# Sus scrofa NPTXR – Neuronal pentraxin receptor [F1SNX9]

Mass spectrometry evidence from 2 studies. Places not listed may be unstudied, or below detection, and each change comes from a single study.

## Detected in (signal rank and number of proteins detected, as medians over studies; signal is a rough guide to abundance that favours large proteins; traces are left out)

cerebrospinal fluid; no. 94 of 740 (1 study)
cerebral cortex; no. 1200 of 4600 (1 study)
pituitary gland; no. 1700 of 6400 (1 study)
caudate nucleus; no. 1500 of 5100 (1 study)